Title: Crystallin, gamma M2d14 (crygm2d14) in Danio rerio [A7E2K8]

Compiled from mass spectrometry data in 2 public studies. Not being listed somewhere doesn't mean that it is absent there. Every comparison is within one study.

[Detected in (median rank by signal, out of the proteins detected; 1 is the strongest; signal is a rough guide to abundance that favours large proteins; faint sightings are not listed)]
larva | #110 of 6000 (1 study)
embryo | #4900 of 7700 (1 study)

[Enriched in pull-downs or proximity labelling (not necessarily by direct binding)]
BONCAT (DBCO-agarose click) pull-downs from whole zebrafish larvae | AHA-labeled (4 mM, 48 h) vs unlabeled control | 6.4× (n=3)